## Homo sapiens MX1 – Interferon-induced GTP-binding protein Mx1 (entries 1 to 260 of 521)

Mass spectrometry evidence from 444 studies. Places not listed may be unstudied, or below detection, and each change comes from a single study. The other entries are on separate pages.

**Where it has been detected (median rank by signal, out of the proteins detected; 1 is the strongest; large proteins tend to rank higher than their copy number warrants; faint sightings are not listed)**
HFF-1 cells (Homo sapiens with Human betaherpesvirus 5): no. 34 of 5100 (1 study)
OCI-Ly1 cells: no. 48 of 7900 (1 study)
OKF6/TERT1 cells: no. 40 of 4100 (1 study)
pericytes: no. 62 of 6500 (1 study)
lymphoblastoid cells: no. 48 of 3600 (2 studies, 42 to 55)
MUTZ-3 cells: no. 53 of 4200 (1 study)
vertebra bone marrow: no. 64 of 5400 (1 study)
pericytes (Homo sapiens with Human immunodeficiency virus 1 with Severe acute respiratory syndrome coronavirus 2): no. 77 of 6500 (1 study)
pericytes (Homo sapiens with Severe acute respiratory syndrome coronavirus 2): no. 82 of 6500 (1 study)
RPMI 8226 cells: no. 64 of 3200 (2 studies, 60 to 67)
pelvis bone marrow: no. 96 of 5500 (1 study)
tumor pericytes: no. 100 of 5600 (1 study)
HFFF2 cells (Homo sapiens with Human betaherpesvirus 5): no. 130 of 6800 (1 study)
nasal epithelium ALI culture (Homo sapiens with Severe acute respiratory syndrome coronavirus 2): no. 120 of 4300 (1 study)
WI-38 cells: no. 91 of 2500 (1 study)
upper respiratory tract swabs (Homo sapiens with Severe acute respiratory syndrome coronavirus 2): no. 67 of 1200 (1 study)
pelvis: no. 140 of 5400 (1 study)
BT-549 cells: no. 140 of 4800 (3 studies, 130 to 1400)
Hs 766T cells: no. 110 of 2700 (1 study)
BT40 cells: no. 140 of 4600 (1 study)
vertebra: no. 160 of 5700 (1 study)
astrocytes (Homo sapiens with Severe acute respiratory syndrome coronavirus 2): no. 180 of 5600 (1 study)
NCI-H929 cells: no. 240 of 8500 (1 study)
meibomian gland carcinoma cells: no. 160 of 3800 (1 study)
SW1990 cells: no. 230 of 7000 (1 study)
H226 cells: no. 160 of 3100 (1 study)
N/TERT keratinocytes: no. 210 of 4700 (1 study)
DKFZ-BT40 cells: no. 240 of 5600 (1 study)
astrocytes (Homo sapiens with Human immunodeficiency virus 1 with Severe acute respiratory syndrome coronavirus 2): no. 260 of 5600 (1 study)
coronary artery smooth muscle cells: no. 230 of 4000 (1 study)
JeKo-1 cells: no. 270 of 5500 (1 study)
BT12 cells: no. 180 of 2400 (1 study)
head and neck squamous cell carcinoma tumor: no. 390 of 9200 (1 study)
pleura: no. 320 of 5500 (1 study)
HMy2.C1R cells: no. 380 of 7700 (1 study)
macrophages: no. 290 of 3600 (2 studies, 210 to 360)
CHME3 cells: no. 300 of 3800 (1 study)
pancreatic cancer cell lines: no. 300 of 3500 (1 study)
OCI-AML3 cells: no. 330 of 4300 (1 study)
skull bone marrow: no. 350 of 4300 (1 study)
organotypic epidermis: no. 450 of 6700 (1 study)
Panc 10.05 cells: no. 410 of 5500 (1 study)
PNT1A cells: no. 410 of 5300 (1 study)
microglia: no. 480 of 7200 (1 study)
KURAMOCHI cells: no. 410 of 5100 (1 study)
SCC13 cells: no. 400 of 4400 (1 study)
monocyte-derived macrophages: no. 430 of 5000 (6 studies, 130 to 1900)
urothelial tumoroids: no. 380 of 3800 (1 study)
C1R cells: no. 290 of 2200 (1 study)
astrocytes: no. 480 of 5600 (1 study)
urothelial tumor cells: no. 390 of 3700 (1 study)
SD-1 cells: no. 520 of 5700 (1 study)
epidermis of skin equivalent: no. 410 of 3700 (1 study)
oral squamous cell carcinoma tissue: no. 280 of 1700 (1 study)
metastatic tumor: no. 320 of 2100 (1 study)
valve interstitial cells: no. 620 of 7600 (1 study)
OSU-CLL cells: no. 210 of 840 (1 study)
CD8+ T cell clones: no. 400 of 2800 (1 study)
embryoid bodies: no. 710 of 8900 (1 study)
skin organoid epidermis: no. 630 of 7100 (1 study)
iPSC-derived macrophages: no. 580 of 5300 (3 studies, 310 to 1300)
skin fibroblasts: no. 530 of 4300 (4 studies, 310 to 1400)
LS1034 cells: no. 730 of 7900 (1 study)
trophectoderm stem cells: no. 460 of 3000 (1 study)
ovarian tumor: no. 720 of 7300 (3 studies, 360 to 1400)
breast tumor: no. 490 of 3200 (7 studies, 4 to 2800)
thymus: no. 480 of 3100 (1 study)
ocular surface: no. 360 of 1600 (1 study)
LM3 cells: no. 660 of 5300 (1 study)
THP-1 macrophages (Homo sapiens with Vaccinia virus): no. 780 of 7200 (1 study)
olfactory mucosa: no. 530 of 3300 (1 study)
MDA-MB-415 cells: no. 590 of 4000 (1 study)
pancreatic tumor epithelium: no. 520 of 3200 (1 study)
naive pluripotent stem cells: no. 610 of 4300 (1 study)
hCMEC/D3 cells: no. 690 of 5500 (2 studies, 74 to 1300)
metastatic pancreatic ductal adenocarcinoma tumor: no. 840 of 7000 (1 study)
SeAx cells: no. 610 of 3500 (1 study)
exocrine pancreas parenchyma: no. 520 of 2500 (1 study)
Burkitt lymphoma tumor: no. 730 of 4900 (1 study)
induced regulatory T cells: no. 620 of 3500 (1 study)
pancreatic tumor: no. 750 of 5100 (4 studies, 680 to 1200)
H1944 cells: no. 550 of 2700 (1 study)
oral squamous cell carcinoma: no. 740 of 4600 (1 study)
epidermal keratinocytes: no. 510 of 2100 (2 studies, 330 to 690)
tear fluid: no. 620 of 3000 (5 studies, 400 to 1300)
esophagus: no. 870 of 5800 (3 studies, 700 to 960)
tonsil: no. 880 of 5000 (1 study)
B cells: no. 670 of 2900 (3 studies, 340 to 2700)
epidermis: no. 540 of 1900 (1 study)
THP-1 macrophages: no. 880 of 4800 (4 studies, 290 to 2100)
HPDE cells: no. 650 of 2500 (1 study)
pancreatic stroma: no. 580 of 2000 (1 study)
A549 cells (Homo sapiens with Influenza B virus): no. 960 of 5300 (1 study)
fibroblasts (Homo sapiens with Human betaherpesvirus 5): no. 1100 of 6900 (1 study)
synovial membrane: no. 1100 of 7000 (1 study)
CD8+ CAR-T cells: no. 1100 of 6400 (1 study)
iPSC-derived microglia: no. 1100 of 6500 (3 studies, 780 to 3900)
nasal secretions: no. 490 of 1400 (1 study)
HUVEC: no. 1100 of 6300 (4 studies, 380 to 4700)
tumor: no. 1100 of 6200 (1 study)
ovarian carcinoma: no. 900 of 4400 (1 study)
bronchoalveolar lavage fluid: no. 930 of 4600 (1 study)
breast: no. 900 of 4200 (4 studies, 300 to 2100)
monocytes (Homo sapiens with Zika virus): no. 760 of 2800 (1 study)
A549 cells (Homo sapiens with Influenza A virus): no. 1100 of 5600 (3 studies, 630 to 1100)
trophectoderm-like cells: no. 1400 of 8600 (1 study)
BJ fibroblasts: no. 740 of 2500 (1 study)
carotid artery: no. 700 of 2200 (1 study)
HPAC cells: no. 750 of 2400 (1 study)
CD4+ T cells: no. 1300 of 7700 (3 studies, 690 to 2600)
THP-1 cells: no. 1100 of 4600 (8 studies, middle half 340 to 2000)
tumor interstitial fluid: no. 730 of 2200 (1 study)
peripheral blood mononuclear cells: no. 1200 of 5900 (5 studies, 990 to 2600)
olfactory bulb: no. 860 of 3000 (2 studies, 630 to 1100)
monocytes: no. 850 of 2900 (4 studies, 680 to 1300)
umbilical vein endothelial cells: no. 1200 of 5900 (2 studies, 91 to 2400)
Calu-3 cells (Homo sapiens with Severe acute respiratory syndrome coronavirus 2): no. 1400 of 7400 (4 studies, 330 to 3200)
glioblastoma stem cells: no. 870 of 2900 (2 studies, 790 to 940)
decidua: no. 700 of 1900 (1 study)
T47D cells: no. 980 of 3700 (4 studies, 270 to 2500)
lung tumor: no. 1100 of 4700 (5 studies, 490 to 1900)
prostate cancer organoids: no. 1400 of 7100 (1 study)
CuFi-5 cells: no. 1000 of 3700 (1 study)
nasal mucosa: no. 1100 of 4000 (1 study)
colon organoids: no. 1500 of 7500 (1 study)
Capan-2 cells: no. 1100 of 3700 (2 studies, 620 to 1500)
lung: no. 1200 of 4700 (7 studies, 990 to 2100)
skull: no. 1200 of 4200 (2 studies, 130 to 2200)
primary hepatocytes: no. 1300 of 5400 (2 studies, 890 to 1700)
SK-N-SH cells (Homo sapiens with Japanese encephalitis virus): no. 1000 of 3200 (1 study)
brainstem: no. 1100 of 4000 (1 study)
glioma stem cells: no. 1300 of 5300 (2 studies, 1300 to 1400)
MDA-MB-468 cells: no. 1700 of 8800 (2 studies, 61 to 3300)
gingival crevicular fluid (Homo sapiens with microbial community): no. 910 of 2500 (1 study)
amnion: no. 850 of 2100 (1 study)
esophageal epithelium: no. 940 of 2500 (1 study)
HPAF-II cells: no. 1200 of 3800 (2 studies, 440 to 1900)
memory T cells: no. 1500 of 5500 (1 study)
iPSC-derived neural stem cells (Homo sapiens with Dengue virus): no. 760 of 1500 (1 study)
CD4+CCR6+ T cells: no. 1400 of 5000 (1 study)
MV4-11 cells: no. 1700 of 6600 (2 studies, 1400 to 1900)
thyroid: no. 900 of 1900 (1 study)
melanoma: no. 1600 of 6100 (2 studies, 690 to 2600)
kidney tubular epithelial cells: no. 2000 of 9200 (1 study)
skin: no. 1200 of 3200 (6 studies, 310 to 1900)
stratum corneum: no. 1300 of 3500 (1 study)
glioblastoma cells: no. 1500 of 4800 (4 studies, 420 to 2100)
activated CD4+ T cells: no. 1200 of 3400 (1 study)
HCC1937 cells: no. 1400 of 4100 (1 study)
CD4+ CAR-T cells: no. 1500 of 5100 (1 study)
urinary bladder: no. 1200 of 3100 (2 studies, 580 to 1800)
N/TERT-1 keratinocytes: no. 1800 of 6900 (1 study)
intracellular in epithelial cells (Pseudomonas aeruginosa with Homo sapiens): no. 1500 of 4200 (1 study)
circulating osteoprogenitor cells: no. 1200 of 2900 (1 study)
HT-29 cells: no. 2200 of 9100 (3 studies, 990 to 2400)
hTERT-BJ-5ta fibroblasts: no. 1100 of 2300 (1 study)
placenta barrier model: no. 2000 of 7000 (1 study)
olfactory neuroepithelial cells: no. 1300 of 2900 (1 study)
naive B cells: no. 1400 of 3300 (2 studies, 750 to 2100)
trigeminal ganglion: no. 1200 of 2300 (1 study)
iPSC-derived neural stem cells: no. 970 of 1500 (1 study)
sputum: no. 1100 of 1800 (1 study)
endometrium: no. 1600 of 4000 (1 study)
carotid atherosclerotic plaque: no. 1700 of 4400 (1 study)
T cells: no. 1600 of 4000 (5 studies, 1200 to 2000)
colon goblet cells: no. 2100 of 6800 (1 study)
high-grade glioma: no. 1300 of 2300 (1 study)
blood neutrophils: no. 1700 of 4300 (4 studies, 980 to 3100)
HFFF-TERT fibroblasts (Homo sapiens with Human betaherpesvirus 5): no. 2200 of 7000 (2 studies, 1700 to 2700)
iPSC-derived neural stem cells (Homo sapiens with Zika virus): no. 1000 of 1500 (1 study)
podocytes: no. 1400 of 2900 (1 study)
colon mucosa: no. 1900 of 4900 (1 study)
mitral valve: no. 1500 of 3000 (1 study)
heart: no. 1400 of 2800 (1 study)
liver metastasis: no. 2300 of 7000 (1 study)
DAOY cells: no. 2100 of 5900 (2 studies, 2000 to 2300)
Calu-3 cells: no. 2400 of 7400 (2 studies, 1200 to 3700)
transplanted colon organoids: no. 2300 of 6700 (1 study)
iPSC-derived astrocytes (Homo sapiens with JC polyomavirus): no. 2400 of 7600 (1 study)
cultured cancer cells: no. 2600 of 8300 (1 study)
embryonic stem cells: no. 2700 of 8900 (1 study)
KM12 cells: no. 1900 of 4300 (1 study)
craniopharyngioma: no. 2100 of 5300 (1 study)
blood platelets: no. 1300 of 1900 (1 study)
colorectal tumor: no. 1900 of 4000 (5 studies, 1100 to 2300)
Ramos cells: no. 2200 of 5700 (2 studies, 1600 to 2800)
foreskin fibroblasts: no. 2800 of 8800 (1 study)
glomerulus: no. 1500 of 2700 (2 studies, 590 to 2500)
adrenal medulla: no. 1500 of 2400 (1 study)
naive T cells: no. 2200 of 5400 (1 study)
DKFZ-BT66 cells: no. 2300 of 5700 (1 study)
kidney: no. 2000 of 4500 (3 studies, 1600 to 3000)
CFPAC-1 cells: no. 1500 of 2300 (1 study)
meninges: no. 1700 of 3100 (1 study)
keratinocytes: no. 2000 of 4200 (3 studies, 220 to 2700)
paraganglioma: no. 1800 of 3500 (1 study)
kidney endothelial cells: no. 3000 of 8500 (1 study)
melanoma tumor: no. 1700 of 2700 (1 study)
peripheral blood leukemia cells: no. 2400 of 5600 (2 studies, 2400 to 2500)
colon: no. 2500 of 5800 (2 studies, 2000 to 3000)
medulla oblongata: no. 1800 of 2900 (1 study)
SCaBER cells: no. 2400 of 5400 (1 study)
Caco-2 cells (Homo sapiens with Severe acute respiratory syndrome coronavirus 2): no. 2800 of 7400 (1 study)
intermediate monocytes: no. 2100 of 4100 (1 study)
fibroblasts (Homo sapiens with human cytomegalovirus): no. 2800 of 6600 (1 study)
sonicate fluid: no. 1800 of 2700 (1 study)
jejunal enterocytes: no. 2700 of 6200 (1 study)
HFFF-TERT fibroblasts (Homo sapiens with human cytomegalovirus): no. 2600 of 5800 (1 study)
liver: no. 2400 of 4900 (14 studies, middle half 1800 to 3500)
hepatocytes: no. 2500 of 5200 (1 study)
ileum: no. 2100 of 3500 (1 study)
PC-3 cells: no. 2700 of 6000 (4 studies, 580 to 6300)
cytotrophoblast progenitor cells: no. 1900 of 2900 (1 study)
A-498 cells: no. 3100 of 7400 (1 study)
bile duct: no. 2400 of 4600 (1 study)
mammary xenograft tumor (Homo sapiens with Mus musculus): no. 3200 of 8100 (1 study)
kidney tubulointerstitium: no. 3000 of 6800 (1 study)
GAMG cells: no. 3000 of 6600 (1 study)
SK-N-SH cells (Homo sapiens with West Nile virus): no. 2100 of 3200 (1 study)
blood outgrowth endothelial cells: no. 3400 of 8300 (1 study)
cardiac endothelial cells: no. 3400 of 8400 (1 study)
gingival fibroblasts (Homo sapiens with Human alphaherpesvirus 1): no. 2700 of 5200 (1 study)
chronic lymphocytic leukemia cells: no. 2300 of 3800 (3 studies, 820 to 2400)
hepatocyte spheroids: no. 2100 of 3200 (1 study)
CD34+ hematopoietic stem/progenitor cells: no. 3100 of 7000 (1 study)
peripheral blood AML blasts: no. 2800 of 5500 (1 study)
BT-20 cells: no. 2400 of 4000 (1 study)
Ewing sarcoma xenograft tumors (Homo sapiens with Mus musculus): no. 2800 of 5600 (1 study)
THP-1 cells (Homo sapiens with Semliki Forest virus): no. 2700 of 4900 (1 study)
kidney cortex: no. 3000 of 6200 (1 study)
heart left ventricle: no. 3200 of 6800 (2 studies, 3100 to 3400)
pancreas: no. 3100 of 6300 (2 studies, 2000 to 4200)
white matter: no. 3300 of 6900 (1 study)
femoral artery: no. 2400 of 3600 (1 study)
stem cell-derived islets: no. 2700 of 4700 (1 study)
thyroid gland: no. 2500 of 4100 (2 studies, 2400 to 2700)
prefrontal cortex: no. 3700 of 8500 (1 study)
jejunal mucosa: no. 3200 of 6400 (1 study)
Caco-2 cells: no. 3500 of 7400 (1 study)
aortic valve: no. 2500 of 3800 (1 study)
hippocampus: no. 3000 of 5000 (2 studies, 2800 to 3200)
renal proximal tubular epithelial cells: no. 3700 of 7500 (1 study)
neutrophils: no. 2700 of 4100 (2 studies, 2100 to 3400)
adrenal gland: no. 3600 of 6900 (2 studies, 3300 to 3800)
MM.1S cells: no. 3600 of 7000 (3 studies, 2100 to 4000)
colorectal cancer organoids: no. 3400 of 6200 (1 study)
brain: no. 3500 of 6300 (1 study)
substantia nigra: no. 3200 of 5200 (1 study)
pancreatic neuroendocrine neoplasm: no. 3700 of 7000 (1 study)
AML blasts: no. 3400 of 5800 (2 studies, 2600 to 4200)
MOLT-4 cells: no. 3500 of 6100 (1 study)
pluripotent stem cells: no. 3400 of 5600 (1 study)
OVSAHO cells: no. 3200 of 5000 (1 study)
mobilized peripheral blood CD34+ cells: no. 4100 of 8300 (1 study)
gastric cancer cell lines: no. 3900 of 7500 (1 study)
A375 cells: no. 3900 of 7100 (2 studies, 3400 to 4300)
testis: no. 3500 of 5700 (1 study)
right atrium: no. 3400 of 5200 (2 studies, 3000 to 3700)
kidney tubules: no. 3300 of 5000 (1 study)
urothelial cells: no. 4200 of 7500 (1 study)